Proteins in immunodepleted blood plasma from adults with mild lumbar intervertebral disc degeneration

Blood plasma was collected at the time of lumbar discectomy from adults operated on for degenerative disc disease. Their excised disc tissue was graded histologically as mildly degenerated. Before SWATH data-independent mass spectrometry, the plasma was passed over antibody columns that remove twelve of the most abundant plasma proteins, including albumin, immunoglobulins and two apolipoproteins. This makes lower-abundance proteins easier to detect.

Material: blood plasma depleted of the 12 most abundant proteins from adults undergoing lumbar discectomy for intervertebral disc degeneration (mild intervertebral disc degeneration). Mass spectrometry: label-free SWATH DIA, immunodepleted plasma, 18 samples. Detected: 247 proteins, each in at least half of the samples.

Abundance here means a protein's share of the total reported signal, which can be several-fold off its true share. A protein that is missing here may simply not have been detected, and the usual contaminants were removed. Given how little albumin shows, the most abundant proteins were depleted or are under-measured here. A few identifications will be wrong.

* Alpha-1-antitrypsin (SERPINA1) [P01009]  16%
* Hemopexin (HPX) [P02790]  12%
* Complement C3 (C3) [P01024]  5.7%
* Apolipoprotein A-I (APOA1) [P02647]  4.9%
* Alpha-2-HS-glycoprotein (AHSG) [P02765]  3.9%
* Plasma protease C1 inhibitor (SERPING1) [P05155]  3.2%
* Alpha-1-antichymotrypsin (SERPINA3) [P01011]  2.8%
* Albumin (ALB) [P02768]  2.5%
* Antithrombin-III (SERPINC1) [P01008]  2.3%
* Fibrinogen beta chain (FGB) [P02675]  2.1%
* Vitamin D-binding protein (GC) [P02774]  2.1%
* Ceruloplasmin (CP) [P00450]  1.9%
* Alpha-1B-glycoprotein (A1BG) [P04217]  1.9%
* Kininogen-1 (KNG1) [P01042]  1.6%
* Inter-alpha-trypsin inhibitor heavy chain H4 (ITIH4) [Q14624]  1.5%
* Complement C4-A (C4A) [P0C0L4]  1.5%
* Protein AMBP (AMBP) [P02760]  1.4%
* Apolipoprotein A-IV (APOA4) [P06727]  1.3%
* Inter-alpha-trypsin inhibitor heavy chain H2 (ITIH2) [P19823]  1.3%
* Beta-2-glycoprotein 1 (APOH) [P02749]  1.2%
* Transthyretin (TTR) [P02766]  1%
* Apolipoprotein B-100 (APOB) [P04114]  0.97%
* Inter-alpha-trypsin inhibitor heavy chain H1 (ITIH1) [P19827]  0.89%
* Prothrombin (F2) [P00734]  0.88%
* Vitronectin (VTN) [P04004]  0.87%
* Alpha-1-acid glycoprotein 1 (ORM1) [P02763]  0.85%
* Heparin cofactor 2 (SERPIND1) [P05546]  0.81%
* Zinc-alpha-2-glycoprotein (AZGP1) [P25311]  0.8%
* Haptoglobin (HP) [P00738]  0.76%
* Complement factor B (CFB) [P00751]  0.75%
* Histidine-rich glycoprotein (HRG) [P04196]  0.73%
* Apolipoprotein A-II (APOA2) [P02652]  0.73%
* Fibrinogen gamma chain (FGG) [P02679]  0.73%
* Clusterin (CLU) [P10909]  0.71%
* Alpha-2-macroglobulin (A2M) [P01023]  0.71%
* Fibrinogen alpha chain (FGA) [P02671]  0.69%
* Afamin (AFM) [P43652]  0.66%
* C4b-binding protein alpha chain (C4BPA) [P04003]  0.66%
* Plasminogen (PLG) [P00747]  0.58%
* Leucine-rich alpha-2-glycoprotein (LRG1) [P02750]  0.47%
* Alpha-2-antiplasmin (SERPINF2) [P08697]  0.45%
* Gelsolin (GSN) [P06396]  0.45%
* Retinol-binding protein 4 (RBP4) [P02753]  0.45%
* Apolipoprotein D (APOD) [P05090]  0.44%
* Apolipoprotein C-III (APOC3) [P02656]  0.43%
* Complement C5 (C5) [P01031]  0.39%
* Complement C1s subcomponent (C1S) [P09871]  0.38%
* Alpha-1-acid glycoprotein 2 (ORM2) [P19652]  0.37%
* Complement factor I (CFI) [P05156]  0.36%
* Serum amyloid P-component (APCS) [P02743]  0.35%
* Complement component C9 (C9) [P02748]  0.34%
* Angiotensinogen (AGT) [P01019]  0.32%
* Serotransferrin (TF) [P02787]  0.3%
* Complement C4-B (C4B) [P0C0L5]  0.29%
* Serum paraoxonase/arylesterase 1 (PON1) [P27169]  0.29%
* Corticosteroid-binding globulin (SERPINA6) [P08185]  0.26%
* N-acetylmuramoyl-L-alanine amidase (PGLYRP2) [Q96PD5]  0.26%
* Immunoglobulin heavy constant gamma 1 (IGHG1) [P01857]  0.23%
* Lumican (LUM) [P51884]  0.23%
* Apolipoprotein M (APOM) [O95445]  0.21%
* Apolipoprotein C-II (APOC2) [P02655]  0.2%
* Vitamin K-dependent protein S (PROS1) [P07225]  0.19%
* Complement component C6 (C6) [P13671]  0.18%
* Thyroxine-binding globulin (SERPINA7) [P05543]  0.18%
* Plasma kallikrein (KLKB1) [P03952]  0.17%
* Complement component C7 (C7) [P10643]  0.17%
* Complement C1r subcomponent (C1R) [P00736]  0.17%
* Fibronectin (FN1) [P02751]  0.16%
* Hemoglobin subunit beta (HBB) [P68871]  0.16%
* Apolipoprotein E (APOE) [P02649]  0.16%
* Apolipoprotein C-I (APOC1) [P02654]  0.16%
* Immunoglobulin kappa constant (IGKC) [P01834]  0.15%
* Pigment epithelium-derived factor (SERPINF1) [P36955]  0.15%
* Carboxypeptidase N subunit 2 (CPN2) [P22792]  0.15%
* Coagulation factor XII (F12) [P00748]  0.15%
* Attractin (ATRN) [O75882]  0.14%
* Coagulation factor X (F10) [P00742]  0.14%
* Kallistatin (SERPINA4) [P29622]  0.13%
* Immunoglobulin heavy constant mu (IGHM) [P01871]  0.13%
* Complement component C8 gamma chain (C8G) [P07360]  0.12%
* Insulin-like growth factor-binding protein complex acid labile subunit (IGFALS) [P35858]  0.12%
* Factor VII-activating protease (HABP2) [Q14520]  0.1%
* Complement component C8 beta chain (C8B) [P07358]  0.1%
* Complement C2 (C2) [P06681]  0.099%
* Inter-alpha-trypsin inhibitor heavy chain H3 (ITIH3) [Q06033]  0.095%
* Carboxypeptidase N catalytic chain (CPN1) [P15169]  0.094%
* Extracellular matrix protein 1 (ECM1) [Q16610]  0.085%
* Immunoglobulin lambda constant 2 (IGLC2/IGLC3) [P0DOY2]  0.084%
* Coagulation factor IX (F9) [P00740]  0.083%
* C4b-binding protein beta chain (C4BPB) [P20851]  0.082%
* Carboxypeptidase B2 (CPB2) [Q96IY4]  0.081%
* Ficolin-3 (FCN3) [O75636]  0.076%
* Immunoglobulin heavy constant gamma 2 (IGHG2) [P01859]  0.076%
* Tetranectin (CLEC3B) [P05452]  0.074%
* Insulin-like growth factor-binding protein 3 (IGFBP3) [P17936]  0.073%
* Galectin-3-binding protein (LGALS3BP) [Q08380]  0.072%
* Complement factor H (CFH) [P08603]  0.071%
* Complement component C8 alpha chain (C8A) [P07357]  0.071%
* Fetuin-B (FETUB) [Q9UGM5]  0.07%
* Biotinidase (BTD) [P43251]  0.066%
* Hemoglobin subunit alpha (HBA1) [P69905]  0.064%
* Serum paraoxonase/lactonase 3 (PON3) [Q15166]  0.062%
* Hydrocephalus-inducing protein homolog (HYDIN) [Q4G0P3]  0.062%
* Immunoglobulin lambda-like polypeptide 5 (IGLL5) [B9A064]  0.059%
* Immunoglobulin heavy constant alpha 1 (IGHA1) [P01876]  0.059%
* Cholinesterase (BCHE) [P06276]  0.057%
* Complement C1q subcomponent subunit C (C1QC) [P02747]  0.056%
* Glutathione peroxidase 3 (GPX3) [P22352]  0.055%
* Phosphatidylinositol-glycan-specific phospholipase D (GPLD1) [P80108]  0.044%
* Phosphatidylcholine-sterol acyltransferase (LCAT) [P04180]  0.041%
* Mannan-binding lectin serine protease 1 (MASP1) [P48740]  0.04%
* Vitamin K-dependent protein C (PROC) [P04070]  0.039%
* Actin, cytoplasmic 1 (ACTB/ACTG1) [P60709]  0.034%
* Platelet basic protein (PPBP) [P02775]  0.034%
* L-selectin (SELL) [P14151]  0.034%
* Serum amyloid A-4 protein (SAA4) [P35542]  0.033%
* Apolipoprotein L1 (APOL1) [O14791]  0.033%
* Sex hormone-binding globulin (SHBG) [P04278]  0.032%
* Complement C1r subcomponent-like protein (C1RL) [Q9NZP8]  0.031%
* Mannose-binding protein C (MBL2) [P11226]  0.03%, seen in 17 of 18
* Protein Z-dependent protease inhibitor (SERPINA10) [Q9UK55]  0.027%
* Complement C1q subcomponent subunit A (C1QA) [P02745]  0.027%
* Hepatocyte growth factor activator serine protease (HGFAC) [Q04756]  0.026%
* Monocyte differentiation antigen CD14 (CD14) [P08571]  0.026%
* CD5 antigen-like (CD5L) [O43866]  0.025%
* Fibulin-1 (FBLN1) [P23142]  0.024%
* Hepatocyte growth factor-like protein (MST1) [P26927]  0.023%
* Platelet glycoprotein Ib alpha chain (GP1BA) [P07359]  0.022%
* Protein S100-A8 (S100A8) [P05109]  0.022%, seen in 17 of 18
* Haptoglobin-related protein (HPR) [P00739]  0.021%
* NAD(P)H dehydrogenase [quinone] 1 (NQO1) [P15559]  0.021%
* Plasma serine protease inhibitor (SERPINA5) [P05154]  0.02%, seen in 17 of 18
* Immunoglobulin J chain (JCHAIN) [P01591]  0.02%
* Vitamin K-dependent protein Z (PROZ) [P22891]  0.02%
* Complement factor D (CFD) [P00746]  0.02%
* Selenoprotein P (SELENOP) [P49908]  0.019%
* CD44 antigen (CD44) [P16070]  0.019%
* Immunoglobulin kappa variable 4-1 (IGKV4-1) [P06312]  0.019%, seen in 17 of 18
* Insulin-like growth factor 2 (IGF2) [P01344]  0.019%
* EGF-containing fibulin-like extracellular matrix protein 1 (EFEMP1) [Q12805]  0.019%
* von Willebrand factor (VWF) [P04275]  0.019%
* Coagulation factor V (F5) [P12259]  0.019%
* Immunoglobulin kappa variable 3-20 (IGKV3-20) [P01619]  0.018%
* Transforming growth factor-beta-induced protein ig-h3 (TGFBI) [Q15582]  0.017%
* Complement C1q subcomponent subunit B (C1QB) [P02746]  0.017%
* Proteoglycan 4 (PRG4) [Q92954]  0.016%
* Carbonic anhydrase 1 (CA1) [P00915]  0.016%
* Coagulation factor XI (F11) [P03951]  0.016%
* Titin (TTN) [Q8WZ42]  0.016%, seen in 14 of 18
* Complement factor H-related protein 2 (CFHR2) [P36980]  0.015%
* Beta-Ala-His dipeptidase (CNDP1) [Q96KN2]  0.015%
* Lymphatic vessel endothelial hyaluronic acid receptor 1 (LYVE1) [Q9Y5Y7]  0.014%
* Apolipoprotein C-IV (APOC4) [P55056]  0.014%, seen in 14 of 18
* Lipopolysaccharide-binding protein (LBP) [P18428]  0.014%
* Vasorin (VASN) [Q6EMK4]  0.014%
* Cartilage oligomeric matrix protein (COMP) [P49747]  0.013%
* Immunoglobulin heavy variable 3-7 (IGHV3-7) [P01780]  0.012%
* Immunoglobulin heavy variable 4-61 (IGHV4-61/IGHV4-39/IGHV4-59/…) [A0A0C4DH41]  0.012%, seen in 17 of 18
* Dopamine beta-hydroxylase (DBH) [P09172]  0.012%, seen in 13 of 18
* Platelet factor 4 (PF4) [P02776]  0.012%, seen in 16 of 18
* Cadherin-5 (CDH5) [P33151]  0.011%
* Properdin (CFP) [P27918]  0.011%
* Beta-2-microglobulin (B2M) [P61769]  0.011%
* Sulfhydryl oxidase 1 (QSOX1) [O00391]  0.011%
* Apolipoprotein F (APOF) [Q13790]  0.011%
* C-reactive protein (CRP) [P02741]  0.011%, seen in 16 of 18
* Adiponectin (ADIPOQ) [Q15848]  0.01%, seen in 17 of 18
* Phospholipid transfer protein (PLTP) [P55058]  0.0094%
* Complement factor H-related protein 4 (CFHR4) [Q92496]  0.0094%, seen in 13 of 18
* Lysozyme C (LYZ) [P61626]  0.0094%
* Immunoglobulin heavy constant gamma 4 (IGHG4) [P01861]  0.0092%, seen in 14 of 18
* Pregnancy zone protein (PZP) [P20742]  0.0091%, seen in 14 of 18
* Endothelial protein C receptor (PROCR) [Q9UNN8]  0.0086%
* Prenylcysteine oxidase 1 (PCYOX1) [Q9UHG3]  0.0084%
* Tenascin-X (TNXB) [P22105]  0.0084%
* Coagulation factor VII (F7) [P08709]  0.0083%
* Coagulation factor XIII A chain (F13A1) [P00488]  0.0083%
* Neural cell adhesion molecule L1-like protein (CHL1) [O00533]  0.0082%
* L-lactate dehydrogenase B chain (LDHB) [P07195]  0.0079%
* Gamma-glutamyl hydrolase (GGH) [Q92820]  0.0078%
* Apolipoprotein(a) (LPA) [P08519]  0.0078%, seen in 17 of 18
* Mannan-binding lectin serine protease 2 (MASP2) [O00187]  0.0078%
* Aminopeptidase N (ANPEP) [P15144]  0.0077%
* Xaa-Pro dipeptidase (PEPD) [P12955]  0.0077%
* Peptidase inhibitor 16 (PI16) [Q6UXB8]  0.0076%, seen in 17 of 18
* Cysteine-rich secretory protein 3 (CRISP3) [P54108]  0.0073%
* Cartilage acidic protein 1 (CRTAC1) [Q9NQ79]  0.0071%, seen in 17 of 18
* Immunoglobulin heavy constant gamma 3 (IGHG3) [P01860]  0.007%, seen in 14 of 18
* Thrombospondin-1 (THBS1) [P07996]  0.0065%, seen in 9 of 18
* Mannosyl-oligosaccharide 1,2-alpha-mannosidase IA (MAN1A1) [P33908]  0.0065%
* Complement factor H-related protein 5 (CFHR5) [Q9BXR6]  0.0062%
* Cholesteryl ester transfer protein (CETP) [P11597]  0.0062%
* Secreted phosphoprotein 24 (SPP2) [Q13103]  0.0062%
* Plastin-2 (LCP1) [P13796]  0.0061%
* Peroxiredoxin-2 (PRDX2) [P32119]  0.0059%, seen in 17 of 18
* Multimerin-2 (MMRN2) [Q9H8L6]  0.0057%, seen in 17 of 18
* Neural cell adhesion molecule 1 (NCAM1) [P13591]  0.0055%
* Insulin-like growth factor 1 (IGF1) [P05019]  0.0051%, seen in 16 of 18
* Low affinity immunoglobulin gamma Fc region receptor III-A (FCGR3A) [P08637]  0.0051%, seen in 16 of 18
* Immunoglobulin lambda variable 1-47 (IGLV1-47) [P01700]  0.0049%, seen in 17 of 18
* Bone marrow proteoglycan (PRG2) [P13727]  0.0048%, seen in 17 of 18
* Di-N-acetylchitobiase (CTBS) [Q01459]  0.0047%, seen in 14 of 18
* Receptor-type tyrosine-protein phosphatase gamma (PTPRG) [P23470]  0.0046%
* Macrophage colony-stimulating factor 1 receptor (CSF1R) [P07333]  0.0046%
* Intercellular adhesion molecule 1 (ICAM1) [P05362]  0.0046%
* Profilin-1 (PFN1) [P07737]  0.0045%, seen in 15 of 18
* Cadherin-13 (CDH13) [P55290]  0.0045%, seen in 17 of 18
* 14-3-3 protein zeta/delta (YWHAZ) [P63104]  0.0044%, seen in 15 of 18
* Intercellular adhesion molecule 2 (ICAM2) [P13598]  0.0044%
* Endoplasmic reticulum chaperone BiP (HSPA5) [P11021]  0.0043%
* Coagulation factor XIII B chain (F13B) [P05160]  0.0043%, seen in 17 of 18
* Lysosome-associated membrane glycoprotein 2 (LAMP2) [P13473]  0.0042%
* Hemoglobin subunit delta (HBD) [P02042]  0.0042%, seen in 17 of 18
* Extracellular superoxide dismutase [Cu-Zn] (SOD3) [P08294]  0.0042%
* Receptor-type tyrosine-protein phosphatase eta (PTPRJ) [Q12913]  0.0041%, seen in 14 of 18
* Contactin-1 (CNTN1) [Q12860]  0.004%, seen in 17 of 18
* Interleukin-1 receptor accessory protein (IL1RAP) [Q9NPH3]  0.004%, seen in 15 of 18
* Vascular cell adhesion protein 1 (VCAM1) [P19320]  0.0038%, seen in 17 of 18
* Fructose-bisphosphate aldolase A (ALDOA) [P04075]  0.0038%, seen in 15 of 18
* Serum amyloid A-1 protein (SAA1) [P0DJI8]  0.0038%, seen in 16 of 18
* Procollagen C-endopeptidase enhancer 1 (PCOLCE) [Q15113]  0.0037%, seen in 15 of 18
* Cell surface glycoprotein MUC18 (MCAM) [P43121]  0.0037%, seen in 17 of 18
* Pantetheinase (VNN1) [O95497]  0.0036%, seen in 14 of 18
* Nesprin-2 (SYNE2) [Q8WXH0]  0.0036%, seen in 17 of 18
* A disintegrin and metalloproteinase with thrombospondin motifs 13 (ADAMTS13) [Q76LX8]  0.0035%, seen in 15 of 18
* Scavenger receptor cysteine-rich type 1 protein M130 (CD163) [Q86VB7]  0.0035%, seen in 16 of 18
* Amine oxidase [copper-containing] 3 (AOC3) [Q16853]  0.0034%, seen in 16 of 18
* ADP-ribosyl cyclase/cyclic ADP-ribose hydrolase 2 (BST1) [Q10588]  0.0034%, seen in 15 of 18
* Gamma-enolase (ENO2) [P09104]  0.0033%, seen in 12 of 18
* Mast/stem cell growth factor receptor Kit (KIT) [P10721]  0.0032%, seen in 16 of 18
* Basement membrane-specific heparan sulfate proteoglycan core protein (HSPG2) [P98160]  0.0032%, seen in 17 of 18
* Transferrin receptor protein 1 (TFRC) [P02786]  0.0031%, seen in 15 of 18
* Target of Nesh-SH3 (ABI3BP) [Q7Z7G0]  0.003%, seen in 15 of 18
* Talin-1 (TLN1) [Q9Y490]  0.0028%, seen in 9 of 18
* Collagen alpha-3(VI) chain (COL6A3) [P12111]  0.0026%, seen in 15 of 18
* Vinculin (VCL) [P18206]  0.0026%, seen in 10 of 18
* Out at first protein homolog (OAF) [Q86UD1]  0.0025%, seen in 13 of 18
* Ficolin-2 (FCN2) [Q15485]  0.0023%, seen in 12 of 18
* Lysosome-associated membrane glycoprotein 1 (LAMP1) [P11279]  0.002%, seen in 9 of 18
* L-lactate dehydrogenase A chain (LDHA) [P00338]  0.002%, seen in 9 of 18
* Neuropilin-1 (NRP1) [O14786]  0.0017%, seen in 13 of 18
* Cathepsin D (CTSD) [P07339]  0.0015%, seen in 12 of 18
* Cathelicidin antimicrobial peptide (CAMP) [P49913]  0.0015%, seen in 12 of 18
* Macrophage mannose receptor 1 (MRC1) [P22897]  0.0014%, seen in 11 of 18
* Fibulin-5 (FBLN5) [Q9UBX5]  0.001%, seen in 9 of 18
* Alpha-N-acetylglucosaminidase (NAGLU) [P54802]  0.0009%, seen in 9 of 18
* CD109 antigen (CD109) [Q6YHK3]  0.00064%, seen in 10 of 18

The list is dominated by liver-secreted plasma proteins: protease inhibitors such as alpha-1-antitrypsin and antithrombin-III, hemopexin, complement components, apolipoproteins and coagulation factors. The values are each protein's percentage share of the total signal and not absolute amounts. Some of the proteins targeted by the depletion columns, such as alpha-1-antitrypsin, apolipoprotein A-I, albumin, fibrinogen and haptoglobin, are still detected because removal is never complete. Their ranks therefore reflect leftover amounts and not their natural abundance in plasma.